## Protein abundance in whole cells of Francisella novicida U112 grown in broth culture (rows 1–210 of 1261)

Francisella tularensis subsp. novicida strain U112 is a low-virulence relative of the tularemia agent and is widely used as a laboratory model for the species. Wild-type bacteria were grown with shaking at 37 °C in MMH broth to late logarithmic phase. Cells were lysed with a detergent reagent and Laemmli buffer, and whole-cell proteins were digested in the gel and quantified by label-free LC-MS/MS.

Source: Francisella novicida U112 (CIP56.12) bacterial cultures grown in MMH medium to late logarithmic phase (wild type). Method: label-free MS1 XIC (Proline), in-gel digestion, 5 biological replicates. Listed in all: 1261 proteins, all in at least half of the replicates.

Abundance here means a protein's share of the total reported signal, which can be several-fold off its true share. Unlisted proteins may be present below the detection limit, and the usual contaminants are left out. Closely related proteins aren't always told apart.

| id | description | abundance (%) |
| --- | --- | --- |
| tuf | Elongation factor Tu | 5.5 |
| FTN_1532 |  | 1.8 |
| FTN_0714 | PKD/Chitinase domain-containing protein | 1.7 |
| fusA | Elongation factor G | 1.6 |
| FTN_0159 |  | 1.6 |
| FTN_0564 |  | 1.3 |
| FTN_0715 | Uncharacterized protein | 1.3 |
| atpA | ATP synthase subunit alpha | 1.2 |
| FTN_0427 | Uncharacterized protein | 1.1 |
| sucC | Succinate--CoA ligase [ADP-forming] subunit beta | 1.1 |
| FTN_1494 |  | 1.1 |
| groEL | Chaperonin GroEL | 1.1 |
| atpD | ATP synthase subunit beta | 1 |
| FTN_0756 |  | 1 |
| FTN_1623 |  | 1 |
| FTN_0973 | Thioredoxin peroxidase | 0.9 |
| rpsG | Small ribosomal subunit protein uS7 | 0.88 |
| rplE | Large ribosomal subunit protein uL5 | 0.83 |
| rpsB | Small ribosomal subunit protein uS2 | 0.83 |
| rpsJ | Small ribosomal subunit protein uS10 | 0.82 |
| rplA | Large ribosomal subunit protein uL1 | 0.82 |
| rpoC | DNA-directed RNA polymerase subunit beta' | 0.77 |
| tsf | Elongation factor Ts | 0.76 |
| rpoB | DNA-directed RNA polymerase subunit beta | 0.75 |
| rplJ | Large ribosomal subunit protein uL10 | 0.74 |
| FTN_0164 |  | 0.68 |
| FTN_1332 |  | 0.68 |
| FTN_0563 |  | 0.68 |
| rpsC | Small ribosomal subunit protein uS3 | 0.65 |
| FTN_1329 |  | 0.63 |
| rpsE | Small ribosomal subunit protein uS5 | 0.61 |
| mdh | Malate dehydrogenase | 0.6 |
| accA | Acetyl-coenzyme A carboxylase carboxyl transferase subunit alpha | 0.58 |
| rplB | Large ribosomal subunit protein uL2 | 0.57 |
| FTN_1054 |  | 0.55 |
| FTN_0593 |  | 0.55 |
| rplQ | Large ribosomal subunit protein bL17 | 0.55 |
| rplI | Large ribosomal subunit protein bL9 | 0.54 |
| rpsD | Small ribosomal subunit protein uS4 | 0.53 |
| FTN_1228 |  | 0.52 |
| tig | Trigger factor | 0.51 |
| FTN_1021 | Phosphoribosyl-AMP cyclohydrolase | 0.49 |
| FTN_1493 |  | 0.49 |
| FTN_1636 |  | 0.48 |
| FTN_1330 |  | 0.46 |
| rplP | Large ribosomal subunit protein uL16 | 0.45 |
| infB | Translation initiation factor IF-2 | 0.42 |
| dnaK | Chaperone protein DnaK | 0.42 |
| FTN_1341 |  | 0.42 |
| FTN_1112 |  | 0.41 |
| FTN_1743 |  | 0.41 |
| rpsH | Small ribosomal subunit protein uS8 | 0.41 |
| FTN_1434 |  | 0.41 |
| FTN_1040 |  | 0.4 |
| rplD | Large ribosomal subunit protein uL4 | 0.4 |
| FTN_1734 | Uncharacterized protein | 0.4 |
| FTN_1465 | Two-component response regulator | 0.39 |
| FTN_1637 |  | 0.39 |
| FTN_1635 |  | 0.38 |
| FTN_0410 | Aminotransferase | 0.38 |
| FTN_0907 | serine-type D-Ala-D-Ala carboxypeptidase | 0.38 |
| rplK | Large ribosomal subunit protein uL11 | 0.37 |
| FTN_1634 |  | 0.37 |
| FTN_1131 |  | 0.36 |
| rplF | Large ribosomal subunit protein uL6 | 0.36 |
| atpF | ATP synthase subunit b | 0.35 |
| rplC | Large ribosomal subunit protein uL3 | 0.35 |
| rpsM | Small ribosomal subunit protein uS13 | 0.35 |
| FTN_1186 |  | 0.35 |
| FTN_1492 |  | 0.34 |
| FTN_1339 |  | 0.34 |
| fabZ | 3-hydroxyacyl-[acyl-carrier-protein] dehydratase FabZ | 0.34 |
| FTN_0357 |  | 0.33 |
| FTN_1323 |  | 0.33 |
| rpsK | Small ribosomal subunit protein uS11 | 0.32 |
| rplL | Large ribosomal subunit protein bL12 | 0.32 |
| FTN_1410 |  | 0.32 |
| FTN_1640 |  | 0.32 |
| FTN_1426 |  | 0.32 |
| rplN | Large ribosomal subunit protein uL14 | 0.31 |
| FTN_0085 |  | 0.31 |
| htpG | Chaperone protein HtpG | 0.31 |
| FTN_0129 |  | 0.31 |
| FTN_1322 |  | 0.3 |
| FTN_1451 | Uncharacterized protein | 0.3 |
| FTN_0272 |  | 0.3 |
| FTN_0330 |  | 0.3 |
| FTN_0193 |  | 0.3 |
| rpoA2 | DNA-directed RNA polymerase subunit alpha 2 | 0.3 |
| FTN_0660 |  | 0.29 |
| FTN_1433 | Uncharacterized protein | 0.28 |
| FTN_0771 | Protein-disulfide isomerase | 0.27 |
| pdxS | Pyridoxal 5'-phosphate synthase subunit PdxS | 0.27 |
| rpoA1 | DNA-directed RNA polymerase subunit alpha 1 | 0.26 |
| rplS | Large ribosomal subunit protein bL19 | 0.26 |
| FTN_1674 |  | 0.26 |
| FTN_1338 |  | 0.26 |
| rplY | Large ribosomal subunit protein bL25 | 0.26 |
| FTN_1109 | Rhodanese-like family protein | 0.26 |
| rplR | Large ribosomal subunit protein uL18 | 0.26 |
| atpG | ATP synthase gamma chain | 0.25 |
| eno | Enolase | 0.25 |
| rpmB | Large ribosomal subunit protein bL28 | 0.25 |
| FTN_1246 |  | 0.25 |
| FTN_1642 |  | 0.25 |
| rplT | Large ribosomal subunit protein bL20 | 0.23 |
| pgk | Phosphoglycerate kinase | 0.23 |
| FTN_0172 |  | 0.22 |
| FTN_1296 | Ribosome hibernation promoting factor | 0.22 |
| rplW | Large ribosomal subunit protein uL23 | 0.22 |
| FTN_1448 | Uncharacterized protein | 0.22 |
| FTN_0595 | Uncharacterized protein | 0.21 |
| FTN_0720 | Transcriptional regulator, IclR family | 0.21 |
| FTN_0690 |  | 0.21 |
| FTN_1661 |  | 0.21 |
| FTN_1289 |  | 0.21 |
| FTN_1415 | Thioredoxin | 0.2 |
| hslU | ATP-dependent protease ATPase subunit HslU | 0.2 |
| FTN_0913 |  | 0.2 |
| rplO | Large ribosomal subunit protein uL15 | 0.2 |
| FTN_0856 | Thioredoxin | 0.2 |
| rpsL | Small ribosomal subunit protein uS12 | 0.2 |
| glmM | Phosphoglucosamine mutase | 0.19 |
| FTN_0020 |  | 0.19 |
| FTN_0600 |  | 0.19 |
| nuoD | NADH-quinone oxidoreductase subunit D | 0.19 |
| FTN_0637 |  | 0.19 |
| FTN_0661 |  | 0.18 |
| rplU | Large ribosomal subunit protein bL21 | 0.18 |
| glyA | Serine hydroxymethyltransferase | 0.18 |
| rplM | Large ribosomal subunit protein uL13 | 0.18 |
| FTN_1055 |  | 0.18 |
| FTN_1333 |  | 0.18 |
| FTN_1340 |  | 0.18 |
| FTN_0911 | Glycosyl hydrolases family 31 protein | 0.18 |
| glmU | Bifunctional protein GlmU | 0.17 |
| plsX | Phosphate acyltransferase | 0.17 |
| FTN_1111 | Mur ligase family protein | 0.17 |
| FTN_0443 |  | 0.17 |
| FTN_0002 |  | 0.17 |
| FTN_0485 |  | 0.17 |
| FTN_1444 | Ornithine cyclodeaminase | 0.17 |
| rplX | Large ribosomal subunit protein uL24 | 0.17 |
| FTN_0958 | Glutathione-dependent peroxiredoxin | 0.16 |
| rpsF | Small ribosomal subunit protein bS6 | 0.16 |
| FTN_1416 |  | 0.16 |
| ileS | Isoleucine--tRNA ligase | 0.16 |
| FTN_0391 | LemA-like protein | 0.16 |
| FTN_0689 |  | 0.16 |
| FTN_0882 |  | 0.16 |
| FTN_0196 |  | 0.16 |
| FTN_1584 |  | 0.15 |
| FTN_0861 | Aminotransferase class I/classII large domain-containing protein | 0.15 |
| FTN_0168 |  | 0.15 |
| atpH | ATP synthase subunit delta | 0.15 |
| pnp | Polyribonucleotide nucleotidyltransferase | 0.15 |
| FTN_0381 | Uncharacterized protein | 0.15 |
| FTN_0585 |  | 0.15 |
| FTN_0669 |  | 0.14 |
| gcvT | Aminomethyltransferase | 0.14 |
| rpsQ | Small ribosomal subunit protein uS17 | 0.14 |
| FTN_1675 |  | 0.14 |
| yidC | Membrane protein insertase YidC | 0.14 |
| clpP | ATP-dependent Clp protease proteolytic subunit | 0.13 |
| FTN_0841 | ThiJ/PfpI family protein | 0.13 |
| FTN_0916 |  | 0.13 |
| FTN_1438 | Bifunctional protein: 3-hydroxacyl-CoA dehydrogenase/acyl-CoA-binding protein | 0.13 |
| glpK | Glycerol kinase | 0.13 |
| FTN_1484 |  | 0.13 |
| FTN_1573 |  | 0.13 |
| FTN_1042 |  | 0.13 |
| rpsS | Small ribosomal subunit protein uS19 | 0.13 |
| FTN_0346 | OmpA family protein | 0.13 |
| FTN_0163 |  | 0.13 |
| thrS | Threonine--tRNA ligase | 0.13 |
| alaS | Alanine--tRNA ligase | 0.13 |
| FTN_0999 |  | 0.13 |
| FTN_1008 |  | 0.13 |
| FTN_0044 | Uncharacterized protein | 0.13 |
| ndk | Nucleoside diphosphate kinase | 0.13 |
| FTN_0921 | Peptidyl-prolyl cis-trans isomerase | 0.13 |
| argS | Arginine--tRNA ligase | 0.12 |
| FTN_0666 |  | 0.12 |
| FTN_0893 | Uncharacterized protein | 0.12 |
| FTN_1074 | X-prolyl aminopeptidase 2 | 0.12 |
| greA | Transcription elongation factor GreA | 0.12 |
| hfq | RNA-binding protein Hfq | 0.12 |
| aroK | Shikimate kinase | 0.12 |
| FTN_0981 |  | 0.12 |
| purA | Adenylosuccinate synthetase | 0.12 |
| FTN_1762 |  | 0.12 |
| FTN_1699 |  | 0.12 |
| FTN_1324 |  | 0.12 |
| frr | Ribosome-recycling factor | 0.12 |
| FTN_0842 |  | 0.11 |
| FTN_0843 |  | 0.11 |
| tpiA | Triosephosphate isomerase | 0.11 |
| FTN_1261 | Uncharacterized protein | 0.11 |
| pheS | Phenylalanine--tRNA ligase alpha subunit | 0.11 |
| FTN_0668 |  | 0.11 |
| FTN_0626 |  | 0.11 |
| FTN_0750 |  | 0.11 |
| adk | Adenylate kinase | 0.11 |
| FTN_1651 |  | 0.11 |
| FTN_1087 |  | 0.11 |
| FTN_0839 | Succinylglutamate desuccinylase/Aspartoacylase catalytic domain-containing protein | 0.11 |
| apt | Adenine phosphoribosyltransferase | 0.11 |
| FTN_1049 | Oxidoreductase | 0.11 |
| FTN_0855 | Uncharacterized protein | 0.1 |
| FTN_0736 |  | 0.1 |

Elongation factor Tu is the most abundant protein, followed by other translation factors (EF-G, EF-Ts), many ribosomal proteins, both large RNA polymerase subunits, GroEL, DnaK and ATP synthase, as expected for growing bacteria. A thioredoxin peroxidase and several uncharacterized Francisella proteins also rank near the top.